pbpG D-alanyl-D-alanine endopeptidase in Pseudomonas aeruginosa

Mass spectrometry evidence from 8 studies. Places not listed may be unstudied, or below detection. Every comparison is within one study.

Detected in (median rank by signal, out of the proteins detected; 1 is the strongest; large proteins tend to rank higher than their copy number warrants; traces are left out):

• cultured cells (Pseudomonas aeruginosa with Pseudomonas phage WCHPA-P1) | no. 1100 of 3400 (1 study)
• cultured cells | no. 1600 of 2900 (6 studies, 1300 to 3000)
• cultured cells (Pseudomonas aeruginosa with Pseudomonas phage phiKZ) | no. 1700 of 3000 (2 studies, 1600 to 1700)

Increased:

• Pseudomonas aeruginosa clinical isolate LESB58 grown in cation-adjusted Mueller-Hinton broth; carbenicillin (4 h) vs untreated 4 h control: 3.1× (n=4)
• Pseudomonas aeruginosa UCBPP-PA14 cells in MOPS minimal medium; nutrient-replete growth vs 48 h nitrogen starvation: 5.1× (n=4)